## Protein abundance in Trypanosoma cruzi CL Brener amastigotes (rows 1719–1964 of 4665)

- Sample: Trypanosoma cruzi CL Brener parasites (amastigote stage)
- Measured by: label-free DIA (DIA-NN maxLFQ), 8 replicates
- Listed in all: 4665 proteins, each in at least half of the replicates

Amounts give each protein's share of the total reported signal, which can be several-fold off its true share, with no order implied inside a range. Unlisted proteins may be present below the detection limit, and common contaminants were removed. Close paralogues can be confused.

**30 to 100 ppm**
- Putative actin-interacting protein 1 (AIP1) [Q4E3K5]
- Bifunctional helicase and thymine dioxygenase JBP2 (JBP2) [Q4DCH3]
- Kynureninase (KYNU) [Q4CYC0]
- NADH-cytochrome b5 reductase, putative (Tc00.1047053443397.9) [Q4CKI1]
- Uncharacterized protein (Tc00.1047053453917.9) [Q4CL46]
- Trans-sialidase, putative (Tc00.1047053470827.20) [Q4CQU8]
- Proteasome regulatory non-ATPase subunit 6, putative (Tc00.1047053503513.40) [Q4CSX0]
- Pseudouridylate synthase I, putative (Tc00.1047053503579.110) [Q4DDF8]
- Eukaryotic translation initiation factor eIF-4E, putative (Tc00.1047053503593.10) [Q4D511]
- inorganic diphosphatase (Tc00.1047053503613.60) [Q4CYK1]
- Uncharacterized protein (Tc00.1047053503719.39) [Q4CQT8]
- Uncharacterized protein (Tc00.1047053503757.30) [Q4CUT7]
- Casein kinase II subunit beta (Tc00.1047053503757.40) [Q4CUT6]
- VPS37 C-terminal domain-containing protein (Tc00.1047053503801.50) [Q4CYE2]
- (d)CMP kinase (Tc00.1047053503991.10) [Q4CQY4]
- UDP-N-acetylglucosamine transferase subunit ALG14 (Tc00.1047053504071.90) [Q4D751]
- Flagellar radial spoke component, putative (Tc00.1047053504089.50) [Q4DE57]
- Uncharacterized protein (Tc00.1047053504109.60) [Q4DR42]
- DUF3456 domain-containing protein (Tc00.1047053504131.60) [Q4DMC7]
- Phosphoglycerate kinase (Tc00.1047053504153.20) [Q4E2S6]
- Dynein axonemal intermediate chain 4 (Tc00.1047053504157.110) [Q4DGM8]
- Vta1/callose synthase N-terminal domain-containing protein (Tc00.1047053504175.20) [Q4CXG7]
- RNA-binding protein, putative (Tc00.1047053504243.10) [Q4D108]
- Ubiquitin-like domain-containing protein (Tc00.1047053504243.40) [Q4D105]
- Electon transport protein SCO1/SCO2, putative (Tc00.1047053504423.20) [Q4CYL4]
- Association with the SNF1 complex (ASC) domain-containing protein (Tc00.1047053504427.50) [Q4DYN9]
- Thioredoxin (Tc00.1047053504797.40) [Q4DJ25]
- Threonyl/alanyl tRNA synthetase SAD domain-containing protein (Tc00.1047053504883.50) [Q4D6L5]
- Mu-adaptin 4, putative (Tc00.1047053505073.30) [Q4CV87]
- Uncharacterized protein (Tc00.1047053505555.30) [Q4CVW1]
- MRP protein (Tc00.1047053506025.10) [Q4D1S5]
- Uncharacterized protein (Tc00.1047053506147.140) [Q4DT94]
- Uncharacterized protein (Tc00.1047053506201.100) [Q4DG79]
- Serine/threonine-protein phosphatase (Tc00.1047053506201.30) [Q4DG87]
- DnaJ chaperone protein, putative (Tc00.1047053506203.50) [Q4DN10]
- START domain-containing protein (Tc00.1047053506207.30) [Q4CW54]
- Small Rab GTP binding protein, putative (Tc00.1047053506227.180) [Q4DSV2]
- Uncharacterized protein (Tc00.1047053506227.190) [Q4DSV1]
- U3 small nucleolar RNA-associated protein 6 N-terminal domain-containing protein (Tc00.1047053506241.200) [Q4DU29]
- Uncharacterized protein (Tc00.1047053506247.380) [Q4E116]
- Prefoldin subunit 3 (Tc00.1047053506287.140) [Q4DIX0]
- 3-methyl-2-oxobutanoate dehydrogenase (2-methylpropanoyl-transferring) (Tc00.1047053506295.160) [Q4DEQ0]
- Magnesium-dependent phosphatase-1 (Tc00.1047053506305.20) [Q4D0B5]
- Uncharacterized protein (Tc00.1047053506401.190) [Q4E3S4]
- RanBP2-type domain-containing protein (Tc00.1047053506435.140) [Q4E319]
- Costars domain-containing protein (Tc00.1047053506457.90) [Q4DG97]
- Uncharacterized protein (Tc00.1047053506475.130) [Q4DS37]
- Uncharacterized protein (Tc00.1047053506479.110) [Q4DIA0]
- Serine/threonine protein phosphatase 2A regulatory subunit, putative (Tc00.1047053506479.39) [Q4DIA8]
- Uncharacterized protein (Tc00.1047053506485.60) [Q4DAS2]
- Extracellular receptor, putative (Tc00.1047053506503.140) [Q4DRD2]
- Uncharacterized protein (Tc00.1047053506503.56) [Q4DRE0]
- N-acetylglucosamine-6-phosphate deacetylase-like protein, putative (Tc00.1047053506507.10) [Q4CZT5]
- Mitochondrial carrier protein, putative (Tc00.1047053506525.130) [Q4DK22]
- Uncharacterized protein (Tc00.1047053506529.410) [Q4E5P1]
- Protein phosphatase 2C, putative (Tc00.1047053506559.530) [Q4E575]
- RNA-editing substrate-binding complex 5 protein domain-containing protein (Tc00.1047053506567.120) [Q4DBT6]
- Ubiquitin carboxyl-terminal hydrolase (Tc00.1047053506569.10) [Q4D313]
- Uncharacterized protein (Tc00.1047053506579.110) [Q4DAX6]
- Uncharacterized protein (Tc00.1047053506581.60) [Q4CY18]
- AP-3 complex subunit beta (Tc00.1047053506673.60) [Q4D6C6]
- MPN domain-containing protein (Tc00.1047053506709.30) [Q4CX32]
- ATP-dependent RNA helicase (Tc00.1047053506713.30) [Q4D2R2]
- 3-hydroxyisobutyryl-CoA hydrolase (Tc00.1047053506727.100) [Q4DAM7]
- Glycosyl transferase-like protein, putative (Tc00.1047053506733.70) [Q4DIH5]
- Mitochondrial processing peptidase alpha subunit, putative (Tc00.1047053506735.10) [Q4DB63]
- mRNA (guanine-N(7))-methyltransferase (Tc00.1047053506773.120) [Q4DQF0]
- RNA-binding protein (Tc00.1047053506773.20) [Q4DQG1]
- ATPase, putative (Tc00.1047053506789.170) [Q4DZX2]
- C2HC/C3H-type domain-containing protein (Tc00.1047053506789.270) [Q4DZW2]
- Uncharacterized protein (Tc00.1047053506797.50) [Q4DA10]
- MYND-type domain-containing protein (Tc00.1047053506811.170) [Q4DV00]
- Coatomer subunit beta' (Tc00.1047053506815.30) [Q4CV82]
- Serine/threonine protein phosphatase, putative (Tc00.1047053506833.30) [Q4CYX7]
- Adenylate kinase, putative (Tc00.1047053506855.180) [Q4E1S6]
- Alanine--tRNA ligase (Tc00.1047053506863.10) [Q4D747]
- Serine/threonine protein phosphatase, putative (Tc00.1047053506863.80) [Q4D740]
- Uncharacterized protein (Tc00.1047053506883.90) [Q4D563]
- Glutaredoxin-like protein, putative (Tc00.1047053506893.80) [Q4D0D1]
- Uncharacterized protein (Tc00.1047053506925.360) [Q4E4L3]
- U3 small nucleolar RNA-associated protein 20 domain-containing protein (Tc00.1047053506957.23) [Q4DKZ8]
- Enoyl-CoA hydratase/isomerase family protein, putative (Tc00.1047053506959.40) [Q4DIE0]
- Uncharacterized protein (Tc00.1047053506959.74) [Q4DID5]
- Nudix hydrolase, putative (Tc00.1047053506963.110) [Q4DB19]
- Mitochondrial import inner membrane translocase subunit TIM50 (Tc00.1047053506999.120) [Q4DP31]
- Methyltransferase type 11 domain-containing protein (Tc00.1047053506999.50) [Q4DP38]
- Replication factor A protein 3 (Tc00.1047053507011.150) [Q4DUA2]
- PDZ domain-containing protein (Tc00.1047053507019.80) [Q4DA50]
- AP-4 complex subunit epsilon (Tc00.1047053507023.10) [Q4DZ85]
- Variant-surface-glycoprotein phospholipase C, putative (Tc00.1047053507041.120) [Q4DBJ1]
- GRIP domain-containing protein (Tc00.1047053507053.130) [Q4DTJ2]
- B30.2/SPRY domain-containing protein (Tc00.1047053507055.20) [Q4CTL7]
- U3 small nucleolar RNA-associated protein 13 C-terminal domain-containing protein (Tc00.1047053507093.170) [Q4E1P1]
- Fungal lipase-like domain-containing protein (Tc00.1047053507257.150) [Q4DJG2]
- Uncharacterized protein (Tc00.1047053507513.100) [Q4D913]
- Nucleolar protein, putative (Tc00.1047053507583.20) [Q4CX97]
- Beta-lactamase-related domain-containing protein (Tc00.1047053507603.250) [Q4DW04]
- Mitochondrial RNA binding complex 1 subunit (Tc00.1047053507603.80) [Q4DW20]
- Elks delta-like protein (Tc00.1047053507611.340) [Q4E3F8]
- Radial spoke protein RSP9 (Tc00.1047053507649.10) [Q4DHW5]
- fumarate hydratase (Tc00.1047053507669.10) [Q4DRX1]
- Uncharacterized protein (Tc00.1047053507711.200) [Q4DZQ8]
- Uncharacterized protein (Tc00.1047053507711.240) [Q4DZQ4]
- Eukaryotic translation initiation factor 3 subunit 8, putative (Tc00.1047053507723.130) [Q4DQJ3]
- Dihydrolipoamide dehydrogenase, putative (Tc00.1047053507757.70) [Q4D2Y5]
- Uncharacterized protein (Tc00.1047053507805.20) [Q4CM83]
- Uncharacterized protein (Tc00.1047053507809.110) [Q4DSS0]
- Signal peptidase complex catalytic subunit SEC11 (Tc00.1047053507809.74) [Q4DSS4]
- Protein phosphatase 1, regulatory subunit, putative (Tc00.1047053507867.60) [Q4DCD6]
- Probable inactive acireductone dioxygenase (Tc00.1047053507873.60) [Q4CVG3]
- Uncharacterized protein (Tc00.1047053507895.170) [Q4DJP6]
- 3'(2'),5'-bisphosphate nucleotidase (Tc00.1047053507897.4) [Q4CXF9]
- Glucosidase II subunit alpha (Tc00.1047053507993.260) [Q4E1V5]
- Monooxygenase, putative (Tc00.1047053508173.100) [Q4DV76]
- 60S ribosomal protein L23a, putative (Tc00.1047053508175.146) [Q4E2Y1]
- Uncharacterized protein (Tc00.1047053508175.20) [Q4E2Z2]
- DDRGK domain-containing protein 1 (Tc00.1047053508179.50) [Q4D3Q0]
- inorganic diphosphatase (Tc00.1047053508181.140) [Q4DR95]
- non-specific serine/threonine protein kinase (Tc00.1047053508257.230) [Q4DX34]
- Uncharacterized protein (Tc00.1047053508307.50) [Q4DRZ0]
- Intraflagellar transport protein-like protein (Tc00.1047053508323.20) [Q4DFM2]
- Importin N-terminal domain-containing protein (Tc00.1047053508347.120) [Q4DSX2]
- Uncharacterized protein (Tc00.1047053508355.290) [Q4E3A0]
- Protein transport protein Sec24A, putative (Tc00.1047053508409.130) [Q4DWT3]
- Rab11B GTPase, putative (Tc00.1047053508445.10) [Q4D4J6]
- Non-canonical E2 ubiquitin-conjugating enzyme C-terminal domain-containing protein (Tc00.1047053508461.120) [Q4E4V2]
- FYVE-type domain-containing protein (Tc00.1047053508461.19) [Q4E4W3]
- EF-hand domain-containing protein (Tc00.1047053508461.210) [Q4E4U0]
- 30S ribosomal protein S17, putative (Tc00.1047053508461.420) [Q4E4R7]
- Uncharacterized protein (Tc00.1047053508461.530) [Q4E4Q6]
- cysteine desulfurase (Tc00.1047053508465.10) [Q4DHV6]
- Retrotransposon hot spot (RHS) protein, putative (Tc00.1047053508473.10) [Q4CRR5]
- RING-type E3 ubiquitin transferase (cysteine targeting) (Tc00.1047053508479.230) [Q4E2J8]
- Uncharacterized protein (Tc00.1047053508479.350) [Q4E2I5]
- tRNA ligase phosphodiesterase domain-containing protein (Tc00.1047053508491.9) [Q4CLH0]
- Katanin-like protein, putative (Tc00.1047053508533.30) [Q4D4Y6]
- Uncharacterized protein (Tc00.1047053508543.170) [Q4DSI4]
- NAD(P)-binding domain-containing protein (Tc00.1047053508567.40) [Q4D8G0]
- Phosphoacetylglucosamine mutase (Tc00.1047053508569.80) [Q4DHI5]
- Peroxisomal membrane protein 4, putative (Tc00.1047053508613.30) [Q4DBE4]
- PUB domain-containing protein (Tc00.1047053508625.60) [Q4DBR8]
- Uncharacterized protein (Tc00.1047053508637.120) [Q4DLI5]
- DNA-directed RNA polymerase (Tc00.1047053508641.260) [Q4DZG9]
- Dynein axonemal light chain 1 (Tc00.1047053508645.30) [Q4CZW3]
- Nucleoside transporter 1, putative (Tc00.1047053508645.40) [Q4CZW2]
- TPR-repeat-containing chaperone protein DnaJ, putative (Tc00.1047053508659.9) [Q4CTK1]
- GPI transamidase component Tta2 (Tc00.1047053508661.60) [Q4CWZ9]
- Cleavage and polyadenylation specificity factor, putative (Tc00.1047053508693.10) [Q4DTW2]
- Uncharacterized protein (Tc00.1047053508707.40) [Q4E274]
- CCR4-NOT transcription complex subunit 10 (Tc00.1047053508725.10) [Q4CLU7]
- Amino acid permease/transporter, putative (Tc00.1047053508799.120) [Q4DZK3]
- Protein kinase, putative (Tc00.1047053508815.170) [Q4DMI7]
- Mitochondrial DNA polymerase I protein C, putative (Tc00.1047053508865.20) [Q4D7R3]
- U2A'/phosphoprotein 32 family A C-terminal domain-containing protein (Tc00.1047053508949.30) [Q4CU70]
- glutaryl-CoA dehydrogenase (ETF) (Tc00.1047053508951.40) [Q4D3P3]
- Trafficking protein particle complex subunit (Tc00.1047053508961.30) [Q4D0P0]
- Calpain cysteine peptidase, putative (Tc00.1047053508999.220) [Q4E0D6]
- Uncharacterized protein (Tc00.1047053509007.10) [Q4DSM8]
- Ubiqitin hydrolase, putative (Tc00.1047053509023.120) [Q4DRN4]
- Derlin (Tc00.1047053509029.110) [Q4DL53]
- RING-type domain-containing protein (Tc00.1047053509059.20) [Q4D949]
- Mitochondrial RNA binding protein (Tc00.1047053509067.30) [Q4D116]
- RNA helicase (Tc00.1047053509161.130) [Q4DBA9]
- AMMECR1 domain-containing protein (Tc00.1047053509161.60) [Q4DBB6]
- Nudix hydrolase domain-containing protein (Tc00.1047053509169.30) [Q4CSM3]
- Adenylate kinase isoenzyme 6 homolog (Tc00.1047053509171.47) [Q4D879]
- Uncharacterized protein (Tc00.1047053509179.160) [Q4DPY9]
- PDEase domain-containing protein (Tc00.1047053509237.20) [Q4DJT7]
- Transmembrane protein (Tc00.1047053509317.80) [Q4D487]
- Uncharacterized protein (Tc00.1047053509455.114) [Q4DIB5]
- Uncharacterized protein (Tc00.1047053509509.50) [Q4CWE3]
- Ribonuclease mar1, putative (Tc00.1047053509553.30) [Q4D0B0]
- Flagellum-adhesion glycoprotein, putative (Tc00.1047053509561.20) [Q4DDW3]
- Nucleolar protein 16 (Tc00.1047053509567.50) [Q4CZU1]
- Uncharacterized protein (Tc00.1047053509591.40) [Q4D436]
- GAF domain-containing protein (Tc00.1047053509601.120) [Q4DK73]
- MORN repeat-containing protein (Tc00.1047053509617.40) [Q4D632]
- Pru domain-containing protein (Tc00.1047053509671.180) [Q4DJY4]
- Thiamin pyrophosphokinase thiamin-binding domain-containing protein (Tc00.1047053509683.124) [Q4DLT1]
- DUF155 domain-containing protein (Tc00.1047053509683.30) [Q4DLU1]
- AB hydrolase-1 domain-containing protein (Tc00.1047053509683.40) [Q4DLU0]
- Centrosomal protein POC5 (Tc00.1047053509717.40) [Q4DMG6]
- Pumilio/PUF RNA binding protein 1, putative (Tc00.1047053509759.19) [Q4CML9]
- GAF domain-containing protein (Tc00.1047053509767.120) [Q4DSC2]
- Vesicle transport v-SNARE 11, putative (Tc00.1047053509767.215) [Q4DSB3]
- Hook complex protein, conserved (Tc00.1047053509791.50) [Q4DNJ1]
- L-2-hydroxyglutarate dehydrogenase, mitochondrial (Tc00.1047053509799.140) [Q4DII7]
- Coronin (Tc00.1047053509859.80) [Q4D4X6]
- DNA-directed RNA polymerase (Tc00.1047053509951.49) [Q4CRQ2]
- Uncharacterized protein (Tc00.1047053510123.24) [Q4CZQ6]
- Complex 1 LYR protein domain-containing protein (Tc00.1047053510123.50) [Q4CZQ3]
- Rhodanese domain-containing protein (Tc00.1047053510127.60) [Q4D7A8]
- Nuclear pore protein (Tc00.1047053510181.50) [Q4DDI8]
- SAM-dependent MTase RsmB/NOP-type domain-containing protein (Tc00.1047053510187.240) [Q4E4C7]
- Chloride channel protein, putative (Tc00.1047053510243.100) [Q4D813]
- Cell cycle associated protein MOB1, putative (Tc00.1047053510303.190) [Q4DZ03]
- Uncharacterized protein (Tc00.1047053510429.30) [Q4CSQ0]
- Mitochondrial structure specific endonuclease I (SSE-1), putative (Tc00.1047053510519.30) [Q4DEB3]
- Protein kinase, putative (Tc00.1047053510519.40) [Q4DEB2]
- Uncharacterized protein (Tc00.1047053510575.140) [Q4DLV5]
- Uncharacterized protein (Tc00.1047053510579.14) [Q4D9M3]
- Nucleoporin (NUP54/57), putative (Tc00.1047053510597.40) [Q4CSR7]
- Protein kinase, putative (Tc00.1047053510597.9) [Q4CSS0]
- Replication factor C, subunit 3, putative (Tc00.1047053510737.110) [Q4D2V5]
- Uncharacterized protein (Tc00.1047053510737.50) [Q4D2W1]
- Selenoprotein F/M domain-containing protein (Tc00.1047053510797.20) [Q4CYI2]
- Vacuolar import/degradation Vid27 C-terminal domain-containing protein (Tc00.1047053510861.40) [Q4DPH7]
- Flagellar attachment zone protein 1 conserved domain-containing protein (Tc00.1047053510885.160) [Q4DP43]
- 3-dehydrosphinganine reductase (Tc00.1047053510997.10) [Q4CWM8]
- glucose-6-phosphate 1-epimerase (Tc00.1047053511003.190) [Q4DNT1]
- RNA helicase (Tc00.1047053511003.30) [Q4DNU7]
- ABC transporter, putative (Tc00.1047053511021.70) [Q4DAB4]
- Small G-protein, putative (Tc00.1047053511043.20) [Q4CXG3]
- Basal body component, putative (Tc00.1047053511071.130) [Q4DI03]
- Transcription elongation factor S-II, putative (Tc00.1047053511115.40) [Q4CXN7]
- PSP1 C-terminal domain-containing protein (Tc00.1047053511163.40) [Q4CW42]
- Thioredoxin domain-containing protein (Tc00.1047053511181.20) [Q4DPR6]
- Uncharacterized protein (Tc00.1047053511249.40) [Q4DDY4]
- Uncharacterized protein (Tc00.1047053511263.20) [Q4D672]
- Uncharacterized protein (Tc00.1047053511277.180) [Q4E5H5]
- Ras-related GTP-binding protein, putative (Tc00.1047053511277.190) [Q4E5H4]
- Tubulin-specific chaperone, putative (Tc00.1047053511277.350) [Q4E5F9]
- ATP12 chaperone protein (Tc00.1047053511277.460) [Q4E5E9]
- Flagellum attachment zone protein 9 (Tc00.1047053511283.160) [Q4E2U5]
- Uncharacterized protein (Tc00.1047053511283.290) [Q4E2T2]
- Mitochondrial carrier protein, putative (Tc00.1047053511365.80) [Q4D9Z0]
- Thioesterase domain-containing protein (Tc00.1047053511367.129) [Q4DYH8]
- CFA20 domain-containing protein (Tc00.1047053511367.290) [Q4DYG6]
- Tetratricopeptide repeat protein (Tc00.1047053511367.50) [Q4DYI7]
- SEC7 domain-containing protein (Tc00.1047053511391.220) [Q4DU54]
- Uncharacterized protein (Tc00.1047053511431.20) [Q4DGB3]
- RNA-editing substrate-binding complex 7 protein domain-containing protein (Tc00.1047053511507.120) [Q4DB06]
- formate--tetrahydrofolate ligase (Tc00.1047053511517.60) [Q4DMU5]
- Folate/pteridine transporter, putative (Tc00.1047053511575.130) [Q4DG60]
- Uncharacterized protein (Tc00.1047053511575.90) [Q4DG64]
- Nucleoporin (Tc00.1047053511671.50) [Q4DGM1]
- Vacuolar protein sorting-associated protein 29 (Tc00.1047053511725.190) [Q4DWH1]
- Protein phosphatase methylesterase 1 (Tc00.1047053511727.100) [Q4DY49]
- ethanolamine-phosphate cytidylyltransferase (Tc00.1047053511727.120) [Q4DY47]
- Aldehyde dehydrogenase, putative (Tc00.1047053511733.10) [Q4D6R4]
- Replication factor C, subunit 2, putative (Tc00.1047053511741.30) [Q4CWN3]
- UTP-monosaccharide-1-phosphate uridylyltransferase (Tc00.1047053511761.10) [Q4D8F3]
- Uncharacterized protein (Tc00.1047053511821.100) [Q4DQT7]
- Uncharacterized protein (Tc00.1047053511821.120) [Q4DQT5]
- Mu-adaptin 1, putative (Tc00.1047053511821.30) [Q4DQU4]
- Uncharacterized protein (Tc00.1047053511911.102) [Q4DQV3]